# Protein changes in distant liver tissue of mice with recurrent versus non-recurrent hepatocellular carcinoma

In a mouse model of hepatocellular carcinoma (HCC) recurrence, liver tissue was taken away from the tumour. It was compared between mice that went on to develop recurrence and mice that did not. The aim was to find changes in apparently normal liver that predict recurrence and that are shared with patients.

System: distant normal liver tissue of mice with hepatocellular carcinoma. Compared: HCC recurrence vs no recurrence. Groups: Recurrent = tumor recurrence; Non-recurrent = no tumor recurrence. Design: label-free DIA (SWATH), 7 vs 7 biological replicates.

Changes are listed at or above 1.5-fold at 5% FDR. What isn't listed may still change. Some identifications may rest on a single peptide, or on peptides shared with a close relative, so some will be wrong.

Of 5136 proteins tested, 253 were higher and 43 lower in “Recurrent” than in “Non-recurrent”.

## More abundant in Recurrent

| gene | protein id | description | factor | same direction in |
| --- | --- | --- | --- | --- |
| Itpripl1 | A2ASA8 | Inositol 1,4,5-trisphosphate receptor-interacting protein-like 1 | 16× | 6/7 |
| Col3a1 | P08121 | Collagen alpha-1(III) chain | 16× | 7/7 |
| Enah | Q03173 | Protein enabled homolog | 15× | 7/7 |
| Pak1 | O88643 | Serine/threonine-protein kinase PAK 1 | 9.4× | 7/7 |
| Cox6a1 | P43024 | Cytochrome c oxidase subunit 6A1, mitochondrial | 8.1× | 7/7 |
| Tmsb10 | Q6ZWY8 | Thymosin beta-10 | 6.5× | 7/7 |
| Ugt2b37 | Q8VCN3 | UDP-glucuronosyltransferase (EC 2.4.1.17) | 6.3× | 7/7 |
| H2bc21 | Q64524 | Histone H2B type 2-E | 6× | 7/7 |
| Wdfy4 | E9Q2M9 | WD repeat- and FYVE domain-containing protein 4 | 5.7× | 7/7 |
| Exosc4 | Q921I9 | Exosome complex component RRP41 | 5.5× | 7/7 |
| Clip2 | Q9Z0H8 | CAP-Gly domain-containing linker protein 2 | 5× | 7/7 |
| Celsr3 | Q91ZI0 | Cadherin EGF LAG seven-pass G-type receptor 3 | 4.9× | 7/7 |
| App | P12023 | Amyloid-beta precursor protein | 4.9× | 7/7 |
| Gpx8 | Q9D7B7 | Probable glutathione peroxidase 8 | 4.7× | 7/7 |
| Cbr2 | P08074 | Carbonyl reductase [NADPH] 2 | 4.6× | 7/7 |
| Mtif3 | Q9CZD5 | Translation initiation factor IF-3, mitochondrial | 4.5× | 7/7 |
| Ggact | Q923B0 | Gamma-glutamylaminecyclotransferase | 4.5× | 7/7 |
| Lamb1 | P02469 | Laminin subunit beta-1 | 4.3× | 7/7 |
| Pfkfb2 | P70265 | 6-phosphofructo-2-kinase/fructose-2,6-bisphosphatase 2 | 4.2× | 7/7 |
| Slc16a3 | P57787 | Monocarboxylate transporter 4 | 4.2× | 7/7 |
| Cyp2j9 | Q924D1 | Cytochrome P450 CYP2J9 (Cytochrome P450, family 2, subfamily j, polypeptide 9) | 4.1× | 7/7 |
| Gbp5 | Q8CFB4 | Guanylate-binding protein 5 | 3.9× | 7/7 |
| Txn2 | P97493 | Thioredoxin, mitochondrial | 3.9× | 7/7 |
| Adgrl2 | Q8JZZ7 | Adhesion G protein-coupled receptor L2 | 3.8× | 7/7 |
| Pcnt | P48725 | Pericentrin | 3.7× | 6/7 |
| Dok2 | O70469 | Docking protein 2 | 3.2× | 7/7 |
| Tgfb1 | P04202 | Transforming growth factor beta-1 proprotein | 3.2× | 7/7 |
| Ca9 | Q8VHB5 | Carbonic anhydrase 9 | 3.1× | 7/7 |
| Mxra8 | Q9DBV4 | Matrix remodeling-associated protein 8 | 3.1× | 7/7 |
| Ddx24 | Q9ESV0 | ATP-dependent RNA helicase DDX24 | 3.1× | 7/7 |
| Nfatc2 | Q60591 | Nuclear factor of activated T-cells, cytoplasmic 2 | 3.1× | 7/7 |
| Fn3k | Q9ER35 | Fructosamine-3-kinase | 3× | 7/7 |
| Mt-Cyb | P00158 | Cytochrome b | 2.9× | 7/7 |
| Stmn2 | P55821 | Stathmin-2 | 2.9× | 7/7 |
| Gjb2 | Q00977 | Gap junction beta-2 protein | 2.9× | 7/7 |
| Ndufb1 | P0DN34 | NADH dehydrogenase [ubiquinone] 1 beta subcomplex subunit 1 | 2.9× | 7/7 |
| Lpin1 | Q91ZP3 | Phosphatidate phosphatase LPIN1 | 2.9× | 7/7 |
| Prx | O55103 | Periaxin | 2.8× | 7/7 |
| H2-T24 | G3UWY8 | Histocompatibility 2, T region locus 24 | 2.8× | 7/7 |
| Abhd3 | Q91ZH7 | Phospholipase ABHD3 | 2.8× | 7/7 |
| Ncapd2 | A0A0R4J0H7 | Condensin complex subunit 1 | 2.8× | 7/7 |
| Stx18 | Q8VDS8 | Syntaxin-18 | 2.7× | 7/7 |
| Enoph1 | Q8BGB7 | Enolase-phosphatase E1 | 2.7× | 7/7 |
| Commd4 | Q9CQ02 | COMM domain-containing protein 4 | 2.7× | 7/7 |
| Cyb5b | Q9CQX2 | Cytochrome b5 type B | 2.7× | 7/7 |
| Cd300lg | Q1ERP8 | CMRF35-like molecule 9 | 2.7× | 7/7 |
| Fnta | Q61239 | Protein farnesyltransferase/geranylgeranyltransferase type-1 subunit alpha | 2.7× | 7/7 |
| Myl12a | Q6ZWQ9 | Myosin, light chain 12A, regulatory, non-sarcomeric (Predicted gene, 49909) | 2.7× | 7/7 |
| Gpr182 | G3X9R9 | G protein-coupled receptor 182 | 2.6× | 7/7 |
| Rps17 | P63276 | Small ribosomal subunit protein eS17 | 2.6× | 7/7 |
| Adap2 | Q8R2V5 | Arf-GAP with dual PH domain-containing protein 2 | 2.6× | 7/7 |
| Rplp1 | P47955 | Large ribosomal subunit protein P1 | 2.6× | 7/7 |
| Asnsd1 | D3Z0F1 | Asparagine synthetase domain containing 1 | 2.6× | 7/7 |
| Fkbp10 | Q61576 | Peptidyl-prolyl cis-trans isomerase FKBP10 | 2.6× | 7/7 |
| Timm29 | Q8BGX2 | Mitochondrial import inner membrane translocase subunit Tim29 | 2.5× | 7/7 |
| Tbce | Q8CIV8 | Tubulin-specific chaperone E | 2.5× | 7/7 |
| Rasa1 | E9PYG6 | RAS p21 protein activator 1 | 2.5× | 7/7 |
| Impdh1 | P50096 | Inosine-5'-monophosphate dehydrogenase 1 | 2.5× | 7/7 |
| Smtn | Q921U8 | Smoothelin | 2.5× | 7/7 |
| Ighv6-3 | A0A075B5T2 | Immunoglobulin heavy variable 6-3 | 2.5× | 7/7 |
| Tpp1 | O89023 | Tripeptidyl-peptidase 1 | 2.5× | 7/7 |
| Rpl21 | O09167 | Large ribosomal subunit protein eL21 | 2.5× | 7/7 |
| Gstm4 | Q8R5I6 | Glutathione S-transferase Mu 4 | 2.4× | 7/7 |
| Atp6ap1 | Q9R1Q9 | V-type proton ATPase subunit S1 | 2.4× | 7/7 |
| Nfix | P70257 | Nuclear factor 1 X-type | 2.4× | 7/7 |
| Smndc1 | Q8BGT7 | Survival of motor neuron-related-splicing factor 30 | 2.4× | 7/7 |
| Dus3l | A0A0R4IZY9 | tRNA-dihydrouridine(47) synthase | 2.4× | 7/7 |
| Mcm2 | P97310 | DNA replication licensing factor MCM2 | 2.4× | 7/7 |
| Pf4 | Q9Z126 | Platelet factor 4 | 2.4× | 7/7 |
| Cct6b | Q61390 | T-complex protein 1 subunit zeta-2 | 2.3× | 7/7 |
| Dysf | Q9ESD7 | Dysferlin | 2.3× | 7/7 |
| Fbn2 | Q61555 | Fibrillin-2 | 2.3× | 7/7 |
| Nup43 | P59235 | Nucleoporin Nup43 | 2.3× | 7/7 |
| Anp32e | P97822 | Acidic leucine-rich nuclear phosphoprotein 32 family member E | 2.3× | 7/7 |
| Nfkb1 | P25799 | Nuclear factor NF-kappa-B p105 subunit | 2.3× | 7/7 |
| Akr1b7 | P21300 | Aldo-keto reductase family 1 member B7 | 2.3× | 7/7 |
| Ryr3 | A2AGL3 | Ryanodine receptor 3 | 2.3× | 7/7 |
| Ano10 | Q8BH79 | Anoctamin-10 | 2.3× | 7/7 |
| Scamp4 | Q9JKV5 | Secretory carrier-associated membrane protein 4 | 2.3× | 7/7 |
| Dok1 | P97465 | Docking protein 1 | 2.3× | 7/7 |
| Atp6v0c | P63082 | V-type proton ATPase 16 kDa proteolipid subunit c | 2.3× | 7/7 |
| Sec61g | P60060 | Protein transport protein Sec61 subunit gamma | 2.2× | 7/7 |
| Retreg2 | Q6NS82 | Reticulophagy regulator 2 | 2.2× | 7/7 |
| Cep350 | E9Q309 | Centrosome-associated protein 350 | 2.2× | 7/7 |
| Prkacb | P68181 | cAMP-dependent protein kinase catalytic subunit beta | 2.2× | 7/7 |
| Bdh1 | Q80XN0 | D-beta-hydroxybutyrate dehydrogenase, mitochondrial | 2.2× | 7/7 |
| Supt4h1a | P63271 | Transcription elongation factor SPT4-A | 2.2× | 7/7 |
| Trmt5 | Q9D0C4 | tRNA (guanine(37)-N(1))-methyltransferase | 2.2× | 7/7 |
| Eif1 | P48024 | Eukaryotic translation initiation factor 1 | 2.2× | 7/7 |
| Itgax | Q9QXH4 | Integrin alpha-X | 2.2× | 7/7 |
| Gadl1 | Q80WP8 | Acidic amino acid decarboxylase GADL1 | 2.2× | 7/7 |
| Ctsb | P10605 | Cathepsin B | 2.2× | 7/7 |
| Hapstr1 | Q14AM7 | HUWE1-associated protein modifying stress responses | 2.2× | 7/7 |
| Scyl3 | Q9DBQ7 | Protein-associating with the carboxyl-terminal domain of ezrin | 2.2× | 7/7 |
| Bet1 | O35623 | BET1 homolog | 2.1× | 7/7 |
| Cyp2c50 | Q91X77 | Cytochrome P450 2C50 | 2.1× | 7/7 |
| Gemin5 | Q8BX17 | Gem-associated protein 5 | 2.1× | 7/7 |
| Rpl27 | P61358 | Large ribosomal subunit protein eL27 | 2.1× | 7/7 |
| Sp110 | Q8BVK9 | Sp110 nuclear body protein | 2.1× | 7/7 |
| Axl | Q00993 | Tyrosine-protein kinase receptor UFO | 2.1× | 7/7 |
| Gstt1 | Q64471 | Glutathione S-transferase theta-1 | 2.1× | 7/7 |
| Ube2b | P63147 | Ubiquitin-conjugating enzyme E2 B | 2.1× | 7/7 |
| Ints1 | Q6P4S8 | Integrator complex subunit 1 | 2.1× | 7/7 |
| Suclg1 | Q9WUM5 | Succinate--CoA ligase [ADP/GDP-forming] subunit alpha, mitochondrial | 2.1× | 7/7 |
| Rpl10a | P53026 | Large ribosomal subunit protein uL1 | 2.1× | 7/7 |
| Atp6v1d | P57746 | V-type proton ATPase subunit D | 2.1× | 7/7 |
| Rps21 | Q9CQR2 | Small ribosomal subunit protein eS21 | 2× | 7/7 |
| Plgrkt | Q9D3P8 | Plasminogen receptor (KT) | 2× | 7/7 |
| Stx11 | Q9D3G5 | Syntaxin-11 | 2× | 7/7 |
| Fam120c | Q8C3F2 | Constitutive coactivator of PPAR-gamma-like protein 2 | 2× | 7/7 |
| Sec31b | Q3TZ89 | Protein transport protein Sec31B | 2× | 7/7 |
| Ndufa8 | Q9DCJ5 | NADH dehydrogenase [ubiquinone] 1 alpha subcomplex subunit 8 | 2× | 7/7 |
| Usp46 | P62069 | Ubiquitin carboxyl-terminal hydrolase 46 | 2× | 7/7 |
| Hnrnpdl | Q9Z130 | Heterogeneous nuclear ribonucleoprotein D-like | 2× | 7/7 |
| Gsta4 | P24472 | Glutathione S-transferase A4 | 2× | 7/7 |
| Utp18 | Q5SSI6 | U3 small nucleolar RNA-associated protein 18 homolog | 2× | 7/7 |
| Ppil4 | Q9CXG3 | Peptidyl-prolyl cis-trans isomerase-like 4 | 2× | 7/7 |
| Pcbd1 | P61458 | Pterin-4-alpha-carbinolamine dehydratase | 2× | 7/7 |
| Baat | Q91X34 | Bile acid-CoA:amino acid N-acyltransferase | 2× | 7/7 |
| Q61650 | Q61650 | Beta-globin | 2× | 7/7 |
| Ttn | A2ASS6 | Titin | 2× | 7/7 |
| Anxa8 | O35640 | Annexin A8 | 2× | 7/7 |
| Fbln2 | P37889 | Fibulin-2 | 2× | 7/7 |
| Pcyox1 | Q9CQF9 | Prenylcysteine oxidase 1 | 2× | 7/7 |
| Pgam1 | Q9DBJ1 | Phosphoglycerate mutase 1 | 2× | 7/7 |
| Arrdc3 | Q7TPQ9 | Arrestin domain-containing protein 3 | 1.9× | 7/7 |
| Myo1g | Q5SUA5 | Unconventional myosin-Ig | 1.9× | 7/7 |
| Nat8f7 | E0CYR6 | N-acetyltransferase family 8 member 7 | 1.9× | 7/7 |
| Nudt2 | P56380 | Bis(5'-nucleosyl)-tetraphosphatase [asymmetrical] | 1.9× | 7/7 |
| Jpt1 | P97825 | Jupiter microtubule associated homolog 1 | 1.9× | 7/7 |
| Gnpat | P98192 | Dihydroxyacetone phosphate acyltransferase | 1.9× | 7/7 |
| Ireb2 | Q811J3 | Iron-responsive element-binding protein 2 | 1.9× | 7/7 |
| Morf4l2 | Q9R0Q4 | Mortality factor 4-like protein 2 | 1.9× | 7/7 |
| Mat1a | Q91X83 | S-adenosylmethionine synthase isoform type-1 | 1.9× | 7/7 |
| Cmtm6 | Q9CZ69 | CKLF-like MARVEL transmembrane domain-containing protein 6 | 1.9× | 6/7 |
| Kgd4 | Q9CQX8 | Alpha-ketoglutarate dehydrogenase component 4 | 1.9× | 7/7 |
| Pigw | Q8C398 | Glucosaminyl-phosphatidylinositol-acyltransferase PIGW | 1.9× | 7/7 |
| Znrd2 | P56873 | Protein ZNRD2 | 1.9× | 6/7 |
| Tmem129 | Q8K304 | E3 ubiquitin-protein ligase TM129 | 1.9× | 7/7 |
| Ndufb10 | Q9DCS9 | NADH dehydrogenase [ubiquinone] 1 beta subcomplex subunit 10 | 1.9× | 7/7 |
| Kpna2 | P52293 | Importin subunit alpha-1 | 1.9× | 7/7 |
| Tpk1 | Q9R0M5 | Thiamine pyrophosphokinase 1 | 1.8× | 7/7 |
| Rps27l | Q6ZWY3 | Small ribosomal subunit protein eS27-like | 1.8× | 7/7 |
| Cyp2d9 | P11714 | Cytochrome P450 2D9 | 1.8× | 7/7 |
| Rasl2-9 | Q61820 | GTP-binding nuclear protein Ran, testis-specific isoform | 1.8× | 7/7 |
| Glul | P15105 | Glutamine synthetase | 1.8× | 7/7 |
| Mid1ip1 | Q9CQ20 | Mid1-interacting protein 1 | 1.8× | 7/7 |
| Caskin2 | Q8VHK1 | Caskin-2 | 1.8× | 7/7 |
| Mrpl33 | Q9CQP0 | Large ribosomal subunit protein bL33m | 1.8× | 7/7 |
| Zcchc8 | Q9CYA6 | Zinc finger CCHC domain-containing protein 8 | 1.8× | 7/7 |
| Mrps11 | Q9DCA2 | Small ribosomal subunit protein uS11m | 1.8× | 7/7 |
| Cyb5a | P56395 | Cytochrome b5 | 1.8× | 7/7 |
| Oat | P29758 | Ornithine aminotransferase, mitochondrial | 1.8× | 7/7 |
| Vav1 | P27870 | Proto-oncogene vav | 1.8× | 7/7 |
| Upf2 | A2AT37 | Regulator of nonsense transcripts 2 | 1.8× | 7/7 |
| Tmed7 | D3YZZ5 | Transmembrane p24 trafficking protein 7 | 1.8× | 7/7 |
| Igkv17-127 | A0A075B5J9 | Immunoglobulin kappa variable 17-127 | 1.8× | 7/7 |
| Rnf185 | Q91YT2 | E3 ubiquitin-protein ligase RNF185 | 1.8× | 7/7 |
| Ndufb4 | Q9CQC7 | NADH dehydrogenase [ubiquinone] 1 beta subcomplex subunit 4 | 1.8× | 7/7 |
| Micos13 | Q8R404 | MICOS complex subunit MIC13 | 1.8× | 7/7 |
| Cradd | O88843 | Death domain-containing protein CRADD | 1.8× | 7/7 |
| Slc22a28 | B2RT89 | Predicted gene, EG434674 (Solute carrier family 22, member 28) | 1.8× | 7/7 |
| Cda | P56389 | Cytidine deaminase | 1.8× | 7/7 |
| Abhd4 | Q8VD66 | (Lyso)-N-acylphosphatidylethanolamine lipase | 1.8× | 7/7 |
| Cyp2c54 | Q6XVG2 | Cytochrome P450 2C54 | 1.8× | 7/7 |
| Phyh | O35386 | Phytanoyl-CoA dioxygenase, peroxisomal | 1.8× | 7/7 |
| Aldh1l2 | Q8K009 | Mitochondrial 10-formyltetrahydrofolate dehydrogenase | 1.8× | 7/7 |
| Cbs | Q91WT9 | Cystathionine beta-synthase | 1.8× | 7/7 |
| Lamtor5 | Q9D1L9 | Ragulator complex protein LAMTOR5 | 1.8× | 7/7 |
| Prmt3 | Q922H1 | Protein arginine N-methyltransferase 3 | 1.7× | 7/7 |
| Cpox | P36552 | Oxygen-dependent coproporphyrinogen-III oxidase, mitochondrial | 1.7× | 7/7 |
| 4931406C07Rik | A0A1L1SSF8 | RIKEN cDNA 4931406C07 gene | 1.7× | 7/7 |
| Cyp2u1 | Q9CX98 | Cytochrome P450 2U1 | 1.7× | 7/7 |
| Ahsg | P29699 | Alpha-2-HS-glycoprotein | 1.7× | 7/7 |
| Ncapg | E9PWG6 | Non-SMC condensin I complex, subunit G | 1.7× | 7/7 |
| Tspan9 | Q8BJU2 | Tetraspanin-9 | 1.7× | 7/7 |
| Nanp | Q9CPT3 | N-acylneuraminate-9-phosphatase | 1.7× | 7/7 |
| Ints6l | Q8BND4 | Integrator complex subunit 6-like | 1.7× | 7/7 |
| Cops6 | O88545 | COP9 signalosome complex subunit 6 | 1.7× | 7/7 |
| Cyp2d26 | A0A0R4IZY2 | Cytochrome P450 (EC 1.14.14.-) | 1.7× | 7/7 |
| Mcm4 | P49717 | DNA replication licensing factor MCM4 | 1.7× | 7/7 |
| Aldh1a1 | P24549 | Aldehyde dehydrogenase 1A1 | 1.7× | 7/7 |
| Mrps17 | Q9CQE3 | Small ribosomal subunit protein uS17m | 1.7× | 7/7 |
| Adpgk | Q8VDL4 | ADP-dependent glucokinase | 1.7× | 7/7 |
| Rpl32 | P62911 | Large ribosomal subunit protein eL32 | 1.7× | 7/7 |
| Nek6 | Q9ES70 | Serine/threonine-protein kinase Nek6 | 1.7× | 7/7 |
| Zng1 | Q8VEH6 | Zinc-regulated GTPase metalloprotein activator 1 | 1.7× | 7/7 |
| Chd9 | Q8BYH8 | Chromodomain-helicase-DNA-binding protein 9 | 1.7× | 7/7 |
| Col4a1 | P02463 | Collagen alpha-1(IV) chain | 1.7× | 7/7 |
| Mical1 | Q8VDP3 | [F-actin]-monooxygenase MICAL1 | 1.7× | 7/7 |
| Abca2 | P41234 | ATP-binding cassette sub-family A member 2 | 1.7× | 7/7 |
| Celf2 | Q9Z0H4 | CUGBP Elav-like family member 2 | 1.7× | 7/7 |
| Urod | P70697 | Uroporphyrinogen decarboxylase | 1.7× | 7/7 |
| Slc31a1 | Q8K211 | High affinity copper uptake protein 1 | 1.7× | 7/7 |
| Nap1l4 | Q78ZA7 | Nucleosome assembly protein 1-like 4 | 1.7× | 7/7 |
| Slc35d1 | A2AKQ0 | Nucleotide sugar transporter SLC35D1 | 1.7× | 7/7 |
| Rps20 | P60867 | Small ribosomal subunit protein uS10 | 1.7× | 7/7 |
| Mrpl32 | Q9DCI9 | Large ribosomal subunit protein bL32m | 1.6× | 7/7 |
| Tbxas1 | P36423 | Thromboxane-A synthase | 1.6× | 7/7 |
| Rps24 | P62849 | Small ribosomal subunit protein eS24 | 1.6× | 7/7 |
| Eps8 | Q08509 | Epidermal growth factor receptor kinase substrate 8 | 1.6× | 7/7 |
| Gcat | O88986 | 2-amino-3-ketobutyrate coenzyme A ligase, mitochondrial | 1.6× | 7/7 |
| Pnpo | Q91XF0 | Pyridoxine-5'-phosphate oxidase | 1.6× | 7/7 |
| Mcee | Q9D1I5 | Methylmalonyl-CoA epimerase, mitochondrial | 1.6× | 7/7 |
| Ddt | O35215 | D-dopachrome decarboxylase | 1.6× | 7/7 |
| Ndufab1 | Q9CR21 | Acyl carrier protein, mitochondrial | 1.6× | 7/7 |
| Rcn1 | Q05186 | Reticulocalbin-1 | 1.6× | 7/7 |
| Lyrm7 | Q9DA03 | Complex III assembly factor LYRM7 | 1.6× | 7/7 |
| Rpl15 | Q9CZM2 | Large ribosomal subunit protein eL15 | 1.6× | 7/7 |
| Mix23 | Q8R3Q6 | Protein MIX23 | 1.6× | 7/7 |
| Arhgap10 | Q6Y5D8 | Rho GTPase-activating protein 10 | 1.6× | 7/7 |
| Wbp2 | P97765 | WW domain-binding protein 2 | 1.6× | 7/7 |
| Rbm42 | Q91V81 | RNA-binding protein 42 | 1.6× | 7/7 |
| Serpinb6b | F7B9A0 | Serine (or cysteine) peptidase inhibitor, clade B, member 6b | 1.6× | 7/7 |
| Top3b | Q9Z321 | DNA topoisomerase 3-beta-1 | 1.6× | 7/7 |
| Wdr45b | Q9CR39 | WD repeat domain phosphoinositide-interacting protein 3 | 1.6× | 7/7 |
| Pip4k2c | Q91XU3 | Phosphatidylinositol 5-phosphate 4-kinase type-2 gamma | 1.6× | 7/7 |
| Tssc4 | Q9JHE7 | U5 small nuclear ribonucleoprotein TSSC4 | 1.6× | 7/7 |
| Hsd17b13 | A8Y5N4 | Hydroxysteroid (17-beta) dehydrogenase 13 | 1.6× | 7/7 |
| Glyat | Q91XE0 | Glycine N-acyltransferase | 1.6× | 7/7 |
| Abhd10 | Q6PE15 | Palmitoyl-protein thioesterase ABHD10, mitochondrial | 1.6× | 7/7 |
| Uqcr10 | Q8R1I1 | Cytochrome b-c1 complex subunit 9 | 1.6× | 7/7 |
| Glud1 | P26443 | Glutamate dehydrogenase 1, mitochondrial | 1.6× | 7/7 |
| Cldn1 | O88551 | Claudin-1 | 1.6× | 7/7 |
| Rpusd3 | Q14AI6 | Mitochondrial mRNA pseudouridine synthase Rpusd3 | 1.6× | 7/7 |
| Prkaa1 | Q5EG47 | 5'-AMP-activated protein kinase catalytic subunit alpha-1 | 1.6× | 7/7 |
| Emc3 | Q99KI3 | ER membrane protein complex subunit 3 | 1.6× | 7/7 |
| Gchfr | P99025 | GTP cyclohydrolase 1 feedback regulatory protein | 1.6× | 7/7 |
| Cox6c | Q9CPQ1 | Cytochrome c oxidase subunit 6C | 1.6× | 7/7 |
| Ehhadh | Q9DBM2 | Peroxisomal bifunctional enzyme | 1.6× | 7/7 |
| Mocs2 | F6ZGI7 |  | 1.6× | 7/7 |
| Rps23 | P62267 | Small ribosomal subunit protein uS12 | 1.6× | 7/7 |
| Gulo | P58710 | L-gulonolactone oxidase | 1.6× | 7/7 |
| Gbe1 | Q9D6Y9 | 1,4-alpha-glucan-branching enzyme | 1.5× | 7/7 |
| Pde5a | Q8CG03 | cGMP-specific 3',5'-cyclic phosphodiesterase | 1.5× | 7/7 |
| Cuta | Q9CQ89 | Protein CutA | 1.5× | 7/7 |
| Ago3 | Q8CJF9 | Protein argonaute-3 | 1.5× | 7/7 |
| Acsm1 | Q91VA0 | Acyl-coenzyme A synthetase ACSM1, mitochondrial | 1.5× | 7/7 |
| Zfp84 | Q3ULL7 | Uncharacterized protein | 1.5× | 7/7 |
| H2-D1 | P01899 | H-2 class I histocompatibility antigen, D-B alpha chain | 1.5× | 7/7 |
| Prdx4 | O08807 | Peroxiredoxin-4 | 1.5× | 7/7 |
| Phf11 | A6H5X4 | PHD finger protein 11 | 1.5× | 7/7 |
| Ahcyl1 | Q80SW1 | S-adenosylhomocysteine hydrolase-like protein 1 | 1.5× | 7/7 |
| Aqr | Q8CFQ3 | RNA helicase aquarius | 1.5× | 7/7 |
| Cdkn2aipnl | Q9D211 | CDKN2AIP N-terminal-like protein | 1.5× | 7/7 |
| Aldh3a2 | P47740 | Aldehyde dehydrogenase family 3 member A2 | 1.5× | 7/7 |

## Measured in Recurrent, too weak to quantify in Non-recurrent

| symbol | accession | protein name | replicates detected |
| --- | --- | --- | --- |
| Prkcd | P28867 | Protein kinase C delta type | 7/7 |
| Ighv8-6 | A0A0A6YXA3 | Immunoglobulin heavy variable V8-6 | 7/7 |
| Pphln1 | Q8K2H1 | Periphilin-1 | 7/7 |
| Dlg4 | Q62108 | Disks large homolog 4 | 7/7 |
| Cd274 | Q9EP73 | Programmed cell death 1 ligand 1 | 7/7 |
| Slfn9 | A0A5H1ZRL4 | Schlafen 9 | 7/7 |
| Myo5a | Q99104 | Unconventional myosin-Va | 7/7 |

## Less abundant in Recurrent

| gene | accession | protein | factor | same direction in |
| --- | --- | --- | --- | --- |
| Sh3bp1 | P55194 | SH3 domain-binding protein 1 | 5.5× | 7/7 |
| Vkorc1l1 | Q6TEK5 | Vitamin K epoxide reductase complex subunit 1-like protein 1 | 4.8× | 7/7 |
| Irf2bpl | Q8K3X4 | Probable E3 ubiquitin-protein ligase IRF2BPL | 4.4× | 7/7 |
| Banf1 | O54962 | Barrier-to-autointegration factor | 4× | 7/7 |
| Itgb4 | A2A863 | Integrin beta-4 | 3.8× | 7/7 |
| Timm23 | Q9WTQ8 | Mitochondrial import inner membrane translocase subunit Tim23 | 3.5× | 7/7 |
| Rab11fip5 | Q8R361 | Rab11 family-interacting protein 5 | 3.1× | 7/7 |
| Shfl | Q8CAK3 | Shiftless antiviral inhibitor of ribosomal frameshifting protein homolog | 2.7× | 7/7 |
| Gpx7 | Q99LJ6 | Glutathione peroxidase 7 | 2.6× | 7/7 |
| Tmem167a | Q9CR64 | Protein kish-A | 2.3× | 7/7 |
| Lcn2 | P11672 | Neutrophil gelatinase-associated lipocalin | 2.3× | 7/7 |
| Tsfm | Q9CZR8 | Elongation factor Ts, mitochondrial | 2.2× | 7/7 |
| Paxbp1 | P58501 | PAX3- and PAX7-binding protein 1 | 2.2× | 7/7 |
| Yipf6 | Q8BR70 | Protein YIPF6 | 2× | 7/7 |
| Mrpl44 | Q9CY73 | Large ribosomal subunit protein mL44 | 1.9× | 7/7 |
| Lpgat1 | Q91YX5 | Acyl-CoA:lysophosphatidylglycerol acyltransferase 1 | 1.9× | 7/7 |
| Ccdc150 | Q8CDI7 | Coiled-coil domain-containing protein 150 | 1.9× | 7/7 |
| Yipf3 | Q3UDR8 | Protein YIPF3 | 1.8× | 7/7 |
| Casp1 | P29452 | Caspase-1 | 1.8× | 7/7 |
| Cox7c | P17665 | Cytochrome c oxidase subunit 7C, mitochondrial | 1.7× | 7/7 |
| Top2a | Q01320 | DNA topoisomerase 2-alpha | 1.7× | 7/7 |
| Cebpb | P28033 | CCAAT/enhancer-binding protein beta | 1.7× | 7/7 |
| Erg28 | Q9ERY9 | Ergosterol biosynthetic protein 28 homolog | 1.7× | 7/7 |
| Pde2a | Q922S4 | cGMP-dependent 3',5'-cyclic phosphodiesterase | 1.6× | 7/7 |
| Arglu1 | Q3UL36 | Arginine and glutamate-rich protein 1 | 1.6× | 7/7 |
| Msh4 | Q99MT2 | MutS protein homolog 4 | 1.6× | 7/7 |
| Apon | G3X9D6 | Apolipoprotein N | 1.6× | 7/7 |
| Sdr39u1 | Q5M8N4 | Epimerase family protein SDR39U1 | 1.6× | 7/7 |
| S100a6 | P14069 | Protein S100-A6 | 1.6× | 7/7 |
| Pea15 | Q62048 | Astrocytic phosphoprotein PEA-15 | 1.6× | 7/7 |
| Camk1 | Q91YS8 | Calcium/calmodulin-dependent protein kinase type 1 | 1.5× | 7/7 |
| Cdkn2c | Q60772 | Cyclin-dependent kinase 4 inhibitor C | 1.5× | 7/7 |
| Dip2b | Q3UH60 | Disco-interacting protein 2 homolog B | 1.5× | 7/7 |
| Mob2 | Q8VI63 | MOB kinase activator 2 | 1.5× | 7/7 |
| Mvd | Q99JF5 | Diphosphomevalonate decarboxylase | 1.5× | 7/7 |
| gag | B9VGS6 | Truncated gag-pol polyprotein | 1.5× | 7/7 |
| Kdm1a | Q6ZQ88 | Lysine-specific histone demethylase 1A | 1.5× | 7/7 |
| Gyg1 | Q9R062 | Glycogenin-1 | 1.5× | 7/7 |

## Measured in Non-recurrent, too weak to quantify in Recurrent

| gene | accession | protein name | replicates detected |
| --- | --- | --- | --- |
| Otop3 | Q80UF9 | Proton channel OTOP3 | 7/7 |
| Smn1 | P97801 | Survival motor neuron protein | 7/7 |
| Taf13 | P61216 | Transcription initiation factor TFIID subunit 13 | 7/7 |
| Robo2 | Q7TPD3 | Roundabout homolog 2 | 7/7 |
| Zc2hc1a | Q8BJH1 | Zinc finger C2HC domain-containing protein 1A | 7/7 |

Collagen III, laminin beta-1 and TGF-beta1 are higher in the recurrent group, which points to extracellular matrix remodelling. The hypoxia-associated proteins carbonic anhydrase 9 and the lactate transporter MCT4 (Slc16a3) also rise, and PD-L1 (Cd274) was detected only in recurrent livers. Some of these signals could come from stromal, immune or scattered tumour cells within the sampled tissue rather than from hepatocytes.